Title: RPAP1 (RNA polymerase II-associated protein 1), Homo sapiens [Q9BWH6] (entries 1 to 211 of 422)

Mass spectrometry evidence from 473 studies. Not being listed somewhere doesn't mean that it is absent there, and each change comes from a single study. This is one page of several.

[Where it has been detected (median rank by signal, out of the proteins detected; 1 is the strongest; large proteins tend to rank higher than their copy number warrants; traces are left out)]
• myotubes | no. 410 of 4800 (1 study)
• cultured breast cell line | no. 1000 of 6900 (1 study)
• epithelial cells | no. 680 of 2900 (1 study)
• brain organoids (Homo sapiens with Oropouche virus) | no. 970 of 5200 (1 study)
• D283 Med cells | no. 1400 of 9600 (1 study)
• LS174T cells | no. 1400 of 6000 (1 study)
• stem cell-derived cardiomyocyte aggregates | no. 1100 of 4000 (1 study)
• 1321N1 cells | no. 1900 of 11000 (1 study)
• cardiac organoids | no. 1500 of 6600 (1 study)
• JJN-3 cells | no. 1800 of 8400 (1 study)
• ReN-derived astrocytes | no. 960 of 2300 (1 study)
• lentoid bodies | no. 2100 of 8700 (1 study)
• KBM-7 cells | no. 2000 of 7500 (1 study)
• HCCLM3 cells | no. 1800 of 5800 (1 study)
• RC-K8 cells | no. 2100 of 7800 (1 study)
• NT2-D1 cells | no. 1700 of 4800 (1 study)
• skeletal muscle | no. 1800 of 5100 (1 study)
• MEL202 R625G-DEG cells | no. 2400 of 7900 (1 study)
• hepatic progenitor cells | no. 1600 of 3400 (1 study)
• HT-1080 cells | no. 2500 of 8200 (3 studies, 720 to 3300)
• NBL-S cells | no. 1700 of 3900 (1 study)
• iPSC-derived neuronal cells | no. 2500 of 7600 (1 study)
• NB1 cells | no. 2600 of 8300 (2 studies, 1100 to 4100)
• OCI-Ly1 cells | no. 2600 of 7900 (1 study)
• LS1034 cells | no. 2600 of 7900 (1 study)
• JeKo-1 cells | no. 2200 of 5500 (1 study)
• stem cell-derived islets | no. 2000 of 4700 (1 study)
• K029A cells | no. 2400 of 6600 (1 study)
• HMy2.C1R cells | no. 2700 of 7700 (1 study)
• pluripotent stem cell-derived neurons | no. 1900 of 4100 (1 study)
• MD55A3 cells | no. 2700 of 7700 (1 study)
• H9 embryonic stem cells | no. 2100 of 4600 (1 study)
• glioma stem cells | no. 2900 of 8500 (2 studies, 2800 to 2900)
• induced pluripotent stem cells | no. 2700 of 7800 (12 studies, middle half 1900 to 3300)
• NCH82 cells | no. 1600 of 2600 (1 study)
• SK-MEL-28 cells | no. 3300 of 11000 (1 study)
• T47D cells | no. 2400 of 5900 (3 studies, 1800 to 2700)
• LS180 cells | no. 3400 of 11000 (1 study)
• GP2d cells | no. 2600 of 6700 (1 study)
• SK-BR-3 cells | no. 2200 of 4500 (2 studies, 1000 to 3300)
• TEX cells | no. 2700 of 6800 (1 study)
• embryoid bodies | no. 3200 of 9500 (1 study)
• HAP1 cells | no. 2700 of 7100 (10 studies, middle half 2600 to 3800)
• Ewing sarcoma cells | no. 2800 of 7300 (1 study)
• NCI-H929 cells | no. 3000 of 8500 (1 study)
• iPS cells | no. 2200 of 4300 (3 studies, 1900 to 4900)
• LM2 cells | no. 2800 of 7400 (1 study)
• NALM-6 cells | no. 3000 of 8100 (1 study)
• LPS141 cells | no. 2700 of 6600 (1 study)
• PC-3 cells | no. 2800 of 6900 (7 studies, 2200 to 4800)
• SCaBER cells | no. 2400 of 5400 (1 study)
• kidney organoids | no. 2200 of 4200 (1 study)
• liver sinusoidal endothelial cells | no. 2800 of 6800 (1 study)
• urothelial cells | no. 3000 of 7500 (1 study)
• Hs 578T cells | no. 2500 of 5500 (1 study)
• A431 cells | no. 3000 of 7900 (1 study)
• iPSC-derived cardiac cells | no. 2800 of 6800 (1 study)
• melanoma cells | no. 3000 of 7400 (1 study)
• PSN1 cells | no. 3300 of 8900 (1 study)
• VL-17A cells | no. 2800 of 6100 (1 study)
• umbilical vein endothelial cells | no. 2800 of 6200 (2 studies, 1700 to 3900)
• DLD-1 cells | no. 3300 of 8900 (3 studies, 1700 to 5400)
• PEO1 cells | no. 2800 of 6300 (1 study)
• kidney tubular epithelial cells | no. 3400 of 9200 (1 study)
• T2 cells | no. 2500 of 4700 (1 study)
• U2OS cells | no. 2900 of 6700 (11 studies, middle half 2500 to 4000)
• iPSC-derived dopaminergic neurons | no. 3400 of 8800 (1 study)
• jejunal enteroids | no. 3000 of 6700 (1 study)
• urothelial cells (Homo sapiens with BK polyomavirus) | no. 3100 of 7500 (1 study)
• trophectoderm-like cells | no. 3400 of 8600 (1 study)
• cervical squamous cell carcinoma cells | no. 2900 of 6300 (1 study)
• NLF cells | no. 2200 of 3600 (1 study)
• K562 cells | no. 2900 of 6200 (19 studies, middle half 2500 to 3600)
• THP-1 cells | no. 2900 of 6000 (8 studies, middle half 2600 to 3700)
• HL-60 cells | no. 2800 of 5900 (1 study)
• giant cell tumor of bone cells | no. 3100 of 7000 (1 study)
• iPSC-derived neurons | no. 3300 of 8100 (3 studies, 2200 to 4300)
• H4 cells | no. 2700 of 5100 (1 study)
• MO3.13 cells | no. 2100 of 3100 (1 study)
• SKM-1 cells | no. 2900 of 6000 (1 study)
• Panc 10.05 cells | no. 2800 of 5500 (1 study)
• iPSC-derived neural cells | no. 3400 of 8300 (1 study)
• LNCaP cells | no. 3500 of 8800 (1 study)
• Caco-2 cells | no. 2700 of 5200 (5 studies, 1000 to 4200)
• SaOS-2 cells | no. 3200 of 7000 (1 study)
• brain | no. 3000 of 6300 (1 study)
• RKO cells | no. 3200 of 7000 (5 studies, 2700 to 4400)
• MM6 cells | no. 2900 of 5900 (1 study)
• head and neck squamous cell carcinoma tumor | no. 3700 of 9200 (1 study)
• TT cells | no. 3400 of 8100 (1 study)
• fibroblasts (Homo sapiens with human cytomegalovirus) | no. 3100 of 6600 (1 study)
• U-87 MG cells | no. 3400 of 7900 (2 studies, 2900 to 3900)
• RCC4 cells | no. 3100 of 6300 (1 study)
• 293T cells | no. 3400 of 7600 (1 study)
• neural progenitor cells | no. 3300 of 7500 (2 studies, 1700 to 5000)
• ME-1 cells | no. 2900 of 5800 (1 study)
• 293T cells (Homo sapiens with Severe acute respiratory syndrome coronavirus 2) | no. 3400 of 7600 (1 study)
• renal proximal tubular epithelial cells (Homo sapiens with BK polyomavirus) | no. 3400 of 7500 (1 study)
• osteosarcoma cells | no. 3300 of 7100 (1 study)
• ChiPS4 cells | no. 2400 of 3900 (1 study)
• HEK293 cells | no. 3300 of 7100 (29 studies, middle half 2600 to 3700)
• OVCAR-8 cells | no. 3100 of 6300 (2 studies, 2900 to 3400)
• induced neurons | no. 3500 of 7600 (3 studies, 3200 to 4400)
• low-grade serous ovarian cancer cells | no. 2300 of 3400 (1 study)
• AML cells | no. 2900 of 5200 (2 studies, 2700 to 3000)
• Caco-2 cells (Homo sapiens with Severe acute respiratory syndrome coronavirus 2) | no. 2900 of 5200 (3 studies, 2700 to 4200)
• cerebral organoids | no. 3400 of 7200 (4 studies, 3000 to 3700)
• medulloblastoma tumor | no. 3600 of 8300 (1 study)
• renal proximal tubular epithelial cells | no. 3500 of 7500 (1 study)
• brain microvascular endothelial cells | no. 2900 of 5100 (4 studies, 2600 to 3200)
• SET-2 cells | no. 3100 of 5900 (1 study)
• SK-OV-3 cells | no. 2800 of 4800 (1 study)
• HCT116 cells | no. 3300 of 6700 (17 studies, middle half 3100 to 4400)
• GAMG cells | no. 3400 of 7000 (2 studies, 2700 to 4100)
• EGI-1 cells | no. 3100 of 5800 (1 study)
• OCI-AML5 cells | no. 3100 of 5900 (1 study)
• WM239A cells | no. 3400 of 7200 (1 study)
• A375 cells | no. 3200 of 6000 (10 studies, middle half 2900 to 3300)
• iPSC-derived myoblasts | no. 3100 of 5700 (1 study)
• Flp-In 293 cells | no. 3600 of 7700 (1 study)
• MNT-1 cells | no. 3100 of 5800 (2 studies, 2200 to 4000)
• Huh7 cells (Homo sapiens with MERS coronavirus) | no. 3400 of 6900 (1 study)
• iPSC-derived cardiomyocyte differentiation culture | no. 2700 of 4400 (1 study)
• OCI-AML3 cells | no. 3000 of 5200 (2 studies, 2600 to 3400)
• pluripotent stem cells | no. 3100 of 5600 (1 study)
• medulloblastoma | no. 3600 of 7700 (2 studies, 3600 to 3700)
• embryonic stem cells | no. 3700 of 8100 (4 studies, 2500 to 4800)
• T cells | no. 2800 of 4400 (1 study)
• SIG-M5 cells | no. 3200 of 5800 (1 study)
• PL-21 cells | no. 3200 of 5700 (1 study)
• bronchial epithelial cells (Homo sapiens with Severe acute respiratory syndrome coronavirus 2) | no. 3000 of 5400 (1 study)
• OCI-AML2 cells | no. 3000 of 5200 (2 studies, 2600 to 3500)
• HMC3 cells | no. 3800 of 8200 (1 study)
• cultured cancer cells | no. 3800 of 8300 (1 study)
• BT-549 cells | no. 3200 of 5900 (2 studies, 3100 to 3300)
• bronchial epithelial cells (Homo sapiens with Severe acute respiratory syndrome-related coronavirus) | no. 3100 of 5400 (1 study)
• Huh7 cells (Homo sapiens with Severe acute respiratory syndrome coronavirus 2) | no. 3600 of 7600 (1 study)
• Huh7 cells | no. 3700 of 7600 (7 studies, 2400 to 5000)
• EBC-1 cells | no. 3500 of 7100 (1 study)
• SNU-C5 cells (Homo sapiens with Escherichia coli) | no. 4000 of 9100 (1 study)
• cortical organoids | no. 2900 of 4800 (1 study)
• ML-2 cells | no. 3200 of 5800 (1 study)
• bronchial epithelial cells | no. 3100 of 5500 (1 study)
• SK-MEL-2 cells | no. 3400 of 6600 (1 study)
• VCaP cells | no. 3600 of 7100 (1 study)
• Jurkat cells | no. 3500 of 6800 (11 studies, middle half 3000 to 4200)
• 1BR3-hTERT cells | no. 3700 of 7400 (1 study)
• Mono-Mac-6 cells | no. 3300 of 6000 (1 study)
• sperm | no. 3500 of 6800 (2 studies, 3000 to 4100)
• Ewing sarcoma xenograft tumors (Homo sapiens with Mus musculus) | no. 3200 of 5600 (1 study)
• MDA-MB-231 cells | no. 3500 of 6600 (11 studies, middle half 2400 to 3900)
• Huh1 cells | no. 3300 of 5900 (2 studies, 2400 to 4200)
• UT-7 cells | no. 3300 of 5900 (1 study)
• 2-cell embryo | no. 3400 of 6100 (1 study)
• Huh7 cells (Homo sapiens with SARS coronavirus) | no. 3500 of 6500 (1 study)
• KG-1a cells | no. 3400 of 6000 (1 study)
• OECM-1 cells | no. 3600 of 6700 (1 study)
• diffuse intrinsic pontine glioma cells | no. 2800 of 4100 (1 study)
• intestinal epithelial cell monolayers | no. 3200 of 5500 (1 study)
• SNU-C5 cells | no. 3900 of 8000 (1 study)
• PNT1A cells | no. 3200 of 5300 (1 study)
• iPSC-derived cortical neurons | no. 3300 of 5500 (2 studies, 2800 to 3700)
• SW1990 cells | no. 3700 of 7000 (1 study)
• NIH:OVCAR-3 cells | no. 3100 of 4900 (1 study)
• GSC456 glioblastoma stem cells | no. 3700 of 7000 (1 study)
• enteroids | no. 3500 of 6300 (1 study)
• MCF10A cells | no. 3800 of 7400 (3 studies, 2900 to 5200)
• hTERT RPE-1 cells | no. 3900 of 7800 (2 studies, 3800 to 4100)
• HepG2 cells | no. 3900 of 7800 (12 studies, middle half 3200 to 4500)
• white matter | no. 3700 of 6900 (1 study)
• patient-derived tumoroids | no. 3600 of 6600 (1 study)
• T-REx-293 cells | no. 3800 of 7100 (2 studies, 2900 to 4600)
• germinal vesicle oocytes | no. 3500 of 6000 (1 study)
• BT-474 cells | no. 3500 of 6100 (3 studies, 2900 to 4900)
• SK-MEL-147 cells | no. 4000 of 8000 (1 study)
• NCI-H1975 cells | no. 4000 of 7900 (1 study)
• 22Rv1 cells | no. 3600 of 6300 (4 studies, 2900 to 4500)
• KG-1 cells | no. 3500 of 6000 (1 study)
• BE(2)-C cells | no. 3900 of 7400 (1 study)
• colon organoids | no. 3300 of 5400 (2 studies, 1600 to 5100)
• MCF7 and T47D cells | no. 3900 of 7400 (1 study)
• Kasumi-1 cells | no. 3200 of 5000 (2 studies, 2800 to 3600)
• ovarian clear cell carcinoma cells | no. 3600 of 6100 (1 study)
• MM.1S cells | no. 3800 of 6800 (5 studies, 3000 to 4100)
• MV4-11 cells | no. 3600 of 6300 (4 studies, 2400 to 4900)
• SUM159PT cells | no. 3900 of 7200 (1 study)
• SH-SY5Y cells | no. 4000 of 7500 (12 studies, middle half 2800 to 4600)
• MEG-01 cells | no. 3900 of 7400 (1 study)
• placenta barrier model | no. 3800 of 7000 (1 study)
• NB4 cells | no. 3600 of 6000 (1 study)
• bone marrow mesenchymal stem cells | no. 3900 of 7100 (1 study)
• HaCaT cells | no. 4200 of 8400 (3 studies, 3100 to 5500)
• HEL92.1.7 cells | no. 3500 of 5800 (1 study)
• osteoblasts | no. 3900 of 7100 (1 study)
• MelJuSo cells | no. 3800 of 6700 (1 study)
• RS4;11 cells | no. 3500 of 5800 (1 study)
• cancer-associated fibroblasts | no. 3800 of 6700 (2 studies, 3500 to 4200)
• pancreatic cancer cells | no. 3900 of 7000 (2 studies, 3600 to 4200)
• HEK293T cells | no. 3800 of 6400 (23 studies, middle half 2800 to 4100)
• skin fibroblasts | no. 3800 of 6500 (2 studies, 2800 to 4800)
• iPSC-derived astrocytes (Homo sapiens with JC polyomavirus) | no. 4100 of 7600 (1 study)
• cancer cell lines | no. 3900 of 6900 (2 studies, 3500 to 4300)
• mesangial cells | no. 3900 of 6800 (1 study)
• U1 cells (Homo sapiens with Human immunodeficiency virus 1) | no. 3800 of 6400 (1 study)
• PLB-985 cells | no. 3600 of 5900 (1 study)
• H460 cells | no. 3800 of 6500 (1 study)
• CD34+ hematopoietic stem/progenitor cells | no. 4000 of 7000 (1 study)
• LM3 cells | no. 3500 of 5300 (1 study)
• OV81.2 cells | no. 4000 of 7200 (1 study)
• U-937 cells | no. 3800 of 6400 (3 studies, 3400 to 3800)
• pancreatic islets | no. 4000 of 6900 (1 study)